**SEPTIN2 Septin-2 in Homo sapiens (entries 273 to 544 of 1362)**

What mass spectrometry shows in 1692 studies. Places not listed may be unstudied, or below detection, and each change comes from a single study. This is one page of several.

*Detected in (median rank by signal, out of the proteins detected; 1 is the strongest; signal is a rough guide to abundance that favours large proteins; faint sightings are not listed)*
- dental pulp — rank 170 of 870 (1 study)
- neural stem cells — rank 530 of 8400 (2 studies, 410 to 640)
- ERα-CALUX cells — rank 400 of 4700 (1 study)
- PSN1 cells — rank 540 of 8900 (1 study)
- UPMD2 cells — rank 320 of 3200 (1 study)
- A1847 cells — rank 380 of 4400 (1 study)
- H441 cells — rank 500 of 7600 (3 studies, 230 to 990)
- SKOV3-IP1 cells — rank 460 of 6300 (1 study)
- SNU-387 cells — rank 460 of 6300 (2 studies, 300 to 620)
- Merkel cell carcinoma xenograft tumor (Homo sapiens with Mus musculus) — rank 600 of 11000 (1 study)
- hCMEC/D3 cells — rank 430 of 5500 (2 studies, 300 to 560)
- kidney tubulointerstitium — rank 480 of 6800 (1 study)
- Flp-In 293 cells — rank 510 of 7700 (1 study)
- IMR-32 cells — rank 330 of 3200 (1 study)
- DKFZ-BT40 cells — rank 440 of 5600 (1 study)
- brain organoids (Homo sapiens with Oropouche virus) — rank 420 of 5200 (1 study)
- pancreatic stellate cells — rank 300 of 2600 (2 studies, 160 to 440)
- conventional CD4+ T cells — rank 320 of 3000 (1 study)
- A549-hACE2 cells — rank 480 of 6700 (1 study)
- Caki-1 cells — rank 280 of 2200 (3 studies, 260 to 300)
- iPSC-derived cardiomyocytes — rank 400 of 4600 (8 studies, middle half 250 to 510)
- lung tumor — rank 400 of 4700 (5 studies, 250 to 530)
- U-87 MG cells — rank 420 of 5200 (4 studies, 330 to 640)
- skin tumor — rank 350 of 3500 (2 studies, 320 to 380)
- breast — rank 280 of 2300 (6 studies, 200 to 570)
- seminal vesicle — rank 250 of 1800 (1 study)
- neurons — rank 450 of 5800 (1 study)
- prefrontal cortex — rank 240 of 1600 (3 studies, 140 to 330)
- urinary bladder — rank 330 of 3100 (2 studies, 260 to 400)
- TT cells — rank 540 of 8100 (1 study)
- OPM-2 cells — rank 540 of 8100 (1 study)
- tonsil — rank 360 of 3600 (2 studies, 340 to 380)
- valve interstitial cells — rank 520 of 7600 (1 study)
- OE19 cells — rank 340 of 3200 (1 study)
- low-grade serous ovarian carcinoma cell lines — rank 440 of 5500 (1 study)
- breast cell lines — rank 290 of 2300 (1 study)
- BT-20 cells — rank 470 of 6000 (2 studies, 390 to 550)
- cerebral cortex — rank 410 of 4600 (6 studies, 320 to 600)
- HGEK-16 gingival keratinocytes (Homo sapiens with Aggregatibacter actinomycetemcomitans) — rank 350 of 3300 (1 study)
- skin organoid epidermis — rank 510 of 7100 (1 study)
- SU.86.86 cells — rank 540 of 7900 (1 study)
- KG-1 cells — rank 470 of 6000 (1 study)
- JeKo-1 cells — rank 450 of 5500 (1 study)
- urothelial cells (Homo sapiens with BK polyomavirus) — rank 530 of 7500 (1 study)
- carotid artery — rank 280 of 2200 (1 study)
- neural retina — rank 170 of 810 (1 study)
- colon submucosa/wall — rank 340 of 3000 (1 study)
- Ewing sarcoma xenograft tumors (Homo sapiens with Mus musculus) — rank 460 of 5600 (1 study)
- dorsal subventricular zone — rank 170 of 770 (1 study)
- colon — rank 400 of 4300 (9 studies, middle half 290 to 510)
- A549-hACE2 cells (Homo sapiens with Severe acute respiratory syndrome coronavirus 2) — rank 500 of 6700 (1 study)
- femoral artery — rank 380 of 3600 (1 study)
- HK-2 cells (Homo sapiens with Severe acute respiratory syndrome coronavirus 2) — rank 410 of 4300 (1 study)
- ECRF24 cells — rank 360 of 3300 (1 study)
- mature monocyte-derived dendritic cells (Homo sapiens with human herpesvirus 2) — rank 390 of 3800 (1 study)
- SK-MEL-2 cells — rank 510 of 6600 (1 study)
- enteroids — rank 500 of 6300 (1 study)
- gingival fibroblasts (Homo sapiens with Human alphaherpesvirus 1) — rank 450 of 5200 (1 study)
- pancreatic ductal adenocarcinoma xenograft (Homo sapiens with Mus musculus) — rank 330 of 2800 (1 study)
- HSB-2 cells — rank 360 of 3300 (1 study)
- 92-1 cells — rank 340 of 2900 (1 study)
- left atrium — rank 460 of 5300 (1 study)
- ovarian carcinoma — rank 420 of 4400 (1 study)
- iPSC-derived macrophages — rank 430 of 4500 (4 studies, 180 to 530)
- GSC456 glioblastoma stem cells — rank 530 of 7000 (1 study)
- temporal lobe — rank 390 of 3800 (1 study)
- HPNE cells — rank 450 of 4900 (1 study)
- SNU-C5 cells (Homo sapiens with Escherichia coli) — rank 610 of 9100 (1 study)
- CD3+ T cells — rank 360 of 3100 (1 study)
- neuroblastoma cells — rank 250 of 1600 (3 studies, 180 to 400)
- PC-3 cells — rank 490 of 5800 (10 studies, middle half 400 to 590)
- HPDE cells — rank 320 of 2500 (1 study)
- MV4-11 cells — rank 530 of 6700 (5 studies, 490 to 800)
- peripheral blood leukocytes — rank 410 of 4100 (1 study)
- organotypic epidermis — rank 530 of 6700 (1 study)
- lymph node — rank 290 of 2000 (1 study)
- regulatory T cells — rank 360 of 3100 (1 study)
- Hs 766T cells — rank 320 of 2400 (2 studies, 310 to 320)
- HK-2 cells — rank 440 of 4600 (2 studies)
- A431 cells — rank 510 of 6200 (4 studies, 340 to 1200)
- prostate — rank 330 of 2500 (5 studies, 180 to 470)
- monocyte-derived mature dendritic cells — rank 410 of 3900 (1 study)
- cerebellar white matter — rank 200 of 890 (1 study)
- NCH82 cells — rank 330 of 2600 (1 study)
- endothelial colony forming cells — rank 600 of 8300 (1 study)
- CCRF-CEM cells — rank 400 of 3600 (1 study)
- BxPC-3 cells — rank 380 of 3300 (3 studies, 380 to 410)
- melanoma tumor — rank 340 of 2700 (1 study)
- pericytes (Homo sapiens with Human immunodeficiency virus 1 with Severe acute respiratory syndrome coronavirus 2) — rank 530 of 6500 (1 study)
- thyroid gland — rank 420 of 4000 (3 studies, 390 to 550)
- OVCAR-8 cells — rank 520 of 6000 (3 studies, 420 to 550)
- nasal epithelium ALI culture — rank 440 of 4300 (1 study)
- Calu-3 cells (Homo sapiens with Severe acute respiratory syndrome coronavirus 2) — rank 570 of 7400 (4 studies, 340 to 1200)
- foreskin fibroblasts — rank 360 of 3000 (3 studies, 180 to 370)
- SK-OV-3 cells — rank 390 of 3400 (6 studies, 280 to 490)
- mature monocyte-derived dendritic cells — rank 410 of 3800 (1 study)
- H4 neuroglioma cells — rank 390 of 3500 (1 study)
- Caki-2 cells — rank 310 of 2100 (2 studies, 300 to 310)
- RPE1 cells — rank 370 of 3000 (6 studies, 130 to 740)
- intestinal epithelial cell monolayers — rank 500 of 5500 (1 study)
- MO3.13 cells — rank 290 of 1800 (4 studies, 250 to 440)
- mature monocyte-derived dendritic cells (Homo sapiens with human herpesvirus 1) — rank 410 of 3800 (1 study)
- HPB-ALL cells — rank 390 of 3200 (1 study)
- MOLT-4 cells — rank 510 of 5600 (2 studies, 490 to 520)
- PEER cells — rank 400 of 3400 (1 study)
- 2102Ep cells — rank 380 of 3200 (1 study)
- MEG-01 cells — rank 580 of 7300 (2 studies, 450 to 710)
- NBL-S cells — rank 420 of 3900 (1 study)
- pericytes (Homo sapiens with Severe acute respiratory syndrome coronavirus 2) — rank 550 of 6500 (1 study)
- HPAF-II cells — rank 350 of 2700 (3 studies, 350 to 480)
- HEK293A cells — rank 450 of 4400 (1 study)
- SUIT-2 cells — rank 330 of 2300 (2 studies, 280 to 380)
- KARPAS-45 cells — rank 400 of 3400 (1 study)
- monocyte-derived mature dendritic cells (Homo sapiens with Human alphaherpesvirus 2) — rank 430 of 3900 (1 study)
- Panc 10.05 cells — rank 510 of 5500 (1 study)
- adipose-derived stem cells — rank 380 of 3100 (1 study)
- U251 cells — rank 510 of 5400 (3 studies, 380 to 1100)
- HT-29 cells — rank 580 of 7100 (6 studies, 430 to 680)
- AC16 cells (Homo sapiens with Severe acute respiratory syndrome coronavirus 2) — rank 460 of 4400 (1 study)
- ileum — rank 410 of 3500 (1 study)
- monocyte-derived mature dendritic cells (Homo sapiens with Human alphaherpesvirus 1) — rank 430 of 3900 (1 study)
- iPSC-derived cortical neurons — rank 510 of 5500 (2 studies, 420 to 600)
- coronary artery endothelial cells — rank 440 of 3900 (4 studies, 250 to 580)
- SNU-C5 cells — rank 620 of 8000 (1 study)
- umbilical vein endothelial cells — rank 450 of 4100 (6 studies, 380 to 610)
- RH36 cells — rank 460 of 4300 (1 study)
- Tig120 fibroblasts — rank 410 of 3500 (1 study)
- nasal epithelium ALI culture (Homo sapiens with Severe acute respiratory syndrome coronavirus 2) — rank 460 of 4300 (1 study)
- Huh-7 Lunet cells — rank 360 of 2700 (1 study)
- Huh7 cells — rank 570 of 6500 (14 studies, middle half 540 to 990)
- luminal progenitor cells — rank 540 of 5800 (1 study)
- HT-1080 cells — rank 500 of 5000 (5 studies, 440 to 920)
- embryonic stem cells — rank 600 of 7100 (6 studies, 410 to 1500)
- lung adenocarcinoma cells — rank 530 of 5600 (3 studies, 380 to 1800)
- CD8+ T cell clones — rank 380 of 2800 (1 study)
- SUM159PT cells — rank 530 of 5600 (6 studies, 260 to 1900)
- retina — rank 460 of 4100 (2 studies, 370 to 540)
- C-28/I2 cells — rank 440 of 3800 (1 study)
- SW480 cells — rank 570 of 6500 (9 studies, middle half 560 to 700)
- head and neck squamous cell carcinoma tumor — rank 680 of 9200 (1 study)
- HGEK-16 gingival keratinocytes (Homo sapiens with Aggregatibacter aphrophilus with Aggregatibacter actinomycetemcomitans) — rank 410 of 3300 (1 study)
- A549 cells — rank 560 of 6200 (32 studies, middle half 460 to 680)
- A549 cells (Homo sapiens with Severe acute respiratory syndrome coronavirus 2) — rank 460 of 4100 (4 studies, 370 to 670)
- HEK293T cells (Homo sapiens with Severe acute respiratory syndrome coronavirus 2) — rank 520 of 5200 (1 study)
- T-ALL cells — rank 500 of 4800 (2 studies, 380 to 620)
- OCI-AML5 cells — rank 550 of 5900 (1 study)
- BeWo b30 cells — rank 460 of 4000 (1 study)
- H1299 cells — rank 620 of 7300 (3 studies, 240 to 680)
- SET-2 cells — rank 560 of 5900 (1 study)
- CD34+ bone marrow cells — rank 460 of 4100 (1 study)
- UT-7 cells — rank 560 of 5900 (1 study)
- myospheres — rank 360 of 2500 (1 study)
- A549 cells (Homo sapiens with Influenza A virus) — rank 610 of 7100 (4 studies, 450 to 640)
- BT-474 cells — rank 560 of 5800 (4 studies, 520 to 800)
- PC-3 and PC-3M cells — rank 370 of 2600 (1 study)
- U2OS cells — rank 500 of 4800 (20 studies, middle half 380 to 610)
- A673 cells — rank 560 of 5900 (2 studies, 460 to 660)
- gingiva — rank 280 of 1400 (1 study)
- SW1463 cells — rank 680 of 8600 (1 study)
- microglia — rank 620 of 7200 (1 study)
- HAP1 cells — rank 610 of 7000 (11 studies, middle half 400 to 710)
- neuroepithelial stem cells — rank 420 of 3200 (1 study)
- CD4+CCR6+ T cells — rank 520 of 5000 (1 study)
- hESC-derived organoids — rank 620 of 7200 (1 study)
- ChiPS4 cells — rank 460 of 3900 (1 study)
- hematopoietic stem cells — rank 430 of 3500 (1 study)
- Capan-2 cells — rank 360 of 2400 (3 studies, 320 to 480)
- cardiac organoids — rank 530 of 5200 (2 studies, 460 to 600)
- endometrium — rank 460 of 4000 (1 study)
- BEAS-2B cells — rank 370 of 2500 (3 studies, 290 to 1900)
- intrahepatic cholangiocarcinoma cell lines — rank 380 of 2700 (1 study)
- imBMEP-A cells — rank 440 of 3500 (1 study)
- lymphoblastoid cells — rank 440 of 3600 (2 studies, 440 to 450)
- OMM2.5 cells — rank 430 of 3400 (1 study)
- mammary gland — rank 230 of 950 (1 study)
- iPSC-derived midbrain dopaminergic neurons — rank 610 of 6800 (2 studies, 360 to 870)
- MelJuSo cells — rank 530 of 5000 (2 studies, 360 to 700)
- LS174T cells — rank 510 of 4700 (2 studies, 490 to 540)
- sural nerve — rank 230 of 920 (1 study)
- oral squamous cell carcinoma — rank 500 of 4600 (1 study)
- thymus — rank 420 of 3100 (1 study)
- peripheral blood leukemia cells — rank 560 of 5600 (3 studies, 550 to 600)
- sonicate fluid — rank 390 of 2700 (1 study)
- low-grade serous ovarian cancer cells — rank 440 of 3400 (1 study)
- NCI-H292 cells — rank 340 of 2000 (1 study)
- CD4+ T cells — rank 540 of 5200 (4 studies, 350 to 4200)
- HEK293 Flp-In cells — rank 700 of 8400 (1 study)
- nucleus pulposus — rank 220 of 830 (1 study)
- differentiated SH-SY5Y cells — rank 280 of 1300 (1 study)
- HCC1937 cells — rank 480 of 4100 (1 study)
- MOLT-16 cells — rank 440 of 3400 (1 study)
- Expi293F cells — rank 440 of 3400 (1 study)
- leukemic stem/progenitor cells — rank 680 of 7800 (1 study)
- right atrium — rank 550 of 5200 (2 studies, 470 to 640)
- HFE cells — rank 310 of 1700 (1 study)
- LP-1 cells — rank 690 of 8100 (1 study)
- NIH:OVCAR-3 cells — rank 540 of 4900 (1 study)
- VCaP cells — rank 610 of 6300 (2 studies, 580 to 640)
- iPSC-derived dopaminergic neurons — rank 720 of 8800 (1 study)
- dermal interstitial fluid — rank 280 of 1300 (1 study)
- HPAC cells — rank 380 of 2400 (3 studies, 260 to 610)
- air-liquid interface bronchial epithelial cultures (Homo sapiens with Rhinovirus C) — rank 340 of 1900 (1 study)
- Jurkat cells — rank 600 of 5900 (18 studies, middle half 470 to 780)
- peripheral blood mononuclear cells — rank 600 of 5900 (5 studies, 410 to 1200)
- pancreatic cancer cell lines — rank 460 of 3500 (1 study)
- HFFF2 cells (Homo sapiens with Human betaherpesvirus 5) — rank 640 of 6800 (1 study)
- colorectal tumor — rank 500 of 4000 (5 studies, 300 to 610)
- brain microvascular endothelial cells — rank 570 of 5300 (3 studies, 560 to 650)
- NP/inner annulus fibrosus — rank 250 of 990 (1 study)
- olfactory mucosa — rank 460 of 3300 (1 study)
- P12-ICHIKAWA cells — rank 460 of 3300 (1 study)
- astrocytes (Homo sapiens with Severe acute respiratory syndrome coronavirus 2) — rank 590 of 5600 (1 study)
- LN-229 cells — rank 350 of 2000 (2 studies, 250 to 450)
- DKFZ-BT66 cells — rank 600 of 5700 (1 study)
- Caco-2 cells (Homo sapiens with Severe acute respiratory syndrome coronavirus 2) — rank 560 of 5100 (4 studies, 380 to 1200)
- astrocytes — rank 500 of 4000 (3 studies, 310 to 520)
- HSMM-C3 cells — rank 510 of 4100 (1 study)
- HCT116 cells — rank 560 of 4900 (33 studies, middle half 460 to 700)
- exocrine pancreas parenchyma — rank 400 of 2500 (1 study)
- inner limiting membrane — rank 210 of 670 (1 study)
- appendix — rank 360 of 2000 (1 study)
- trophectoderm-like cells — rank 740 of 8600 (1 study)
- gastric cancer cell lines — rank 690 of 7500 (1 study)
- 143B cells — rank 540 of 4500 (1 study)
- fibroblastic foci — rank 360 of 2000 (2 studies)
- KM12C cells — rank 660 of 6800 (1 study)
- fibroblasts (Homo sapiens with Human betaherpesvirus 5) — rank 670 of 6900 (1 study)
- DAOY cells — rank 620 of 5900 (2 studies, 550 to 690)
- uterosacral ligament — rank 240 of 870 (1 study)
- iPSC-derived skeletal muscle cells — rank 280 of 1200 (1 study)
- HepAD38 cells — rank 540 of 4400 (1 study)
- A549 cells (Homo sapiens with Human adenovirus C serotype 5) — rank 610 of 5600 (1 study)
- MIA PaCa-2 cells — rank 580 of 5100 (13 studies, middle half 440 to 770)
- RD cells (Homo sapiens with Enterovirus A71) — rank 410 of 2600 (1 study)
- blood platelets — rank 410 of 2600 (4 studies, 220 to 480)
- trigeminal ganglion — rank 390 of 2300 (1 study)
- glomeruli — rank 330 of 1600 (3 studies, 140 to 450)
- SD-1 cells — rank 620 of 5700 (1 study)
- visceral adipose tissue — rank 390 of 2300 (3 studies, 290 to 450)
- umbilical cord blood — rank 380 of 2200 (1 study)
- T-REx-293 cells — rank 690 of 7100 (2 studies, 480 to 900)
- EBC-1 cells — rank 580 of 5000 (2 studies, 480 to 680)
- CFPAC-1 cells — rank 380 of 2200 (2 studies, 380 to 390)
- monocyte-derived dendritic cells — rank 380 of 2100 (1 study)
- SiHa cells (Homo sapiens with Human papillomavirus type 16) — rank 520 of 3900 (1 study)
- H1792 cells — rank 440 of 2900 (1 study)
- HMEC-1 cells — rank 480 of 3300 (1 study)
- adrenal medulla — rank 410 of 2400 (1 study)
- retinal pigment epithelium — rank 700 of 7100 (1 study)
- synovial fibroblasts — rank 530 of 4100 (2 studies, 240 to 820)
- SK-N-BE(2) cells (Homo sapiens with Human alphaherpesvirus 3) — rank 620 of 5600 (1 study)
- KM12SM cells — rank 680 of 6700 (1 study)
- Ramos cells — rank 560 of 4500 (5 studies, 380 to 720)
- HGEK-16 gingival keratinocytes (Homo sapiens with Aggregatibacter aphrophilus) — rank 480 of 3300 (1 study)
- induced regulatory T cells — rank 490 of 3500 (1 study)
- MDA-MB-231 cells — rank 540 of 4100 (39 studies, middle half 430 to 700)
- colon cancer cells — rank 650 of 6100 (1 study)
- DU145 cells — rank 660 of 6200 (2 studies, 460 to 860)
- RKO cells — rank 610 of 5200 (9 studies, middle half 520 to 660)
- HCC827 cells — rank 570 of 4500 (2 studies, 330 to 800)
- DLD-1 cells — rank 520 of 3800 (9 studies, middle half 450 to 600)
- SCC13 cells — rank 560 of 4400 (1 study)
- OVSAHO cells — rank 600 of 5000 (1 study)
- cerebellar cortex — rank 290 of 1100 (2 studies, 220 to 360)
- A549-ACE2 cells (Homo sapiens with Severe acute respiratory syndrome-related coronavirus) — rank 640 of 5700 (1 study)
- granulosa cells — rank 540 of 4000 (4 studies, 460 to 620)
- HGEK-16 gingival keratinocytes — rank 470 of 3100 (1 study)
- iPSC-derived retinal pigment epithelium — rank 740 of 7600 (1 study)
- HepaRG cells — rank 400 of 2200 (3 studies, 360 to 490)
- Huh7 cells (Homo sapiens with MERS coronavirus) — rank 710 of 6900 (1 study)
- NCI-H838 cells — rank 480 of 3100 (1 study)
- SIG-M5 cells — rank 660 of 5800 (1 study)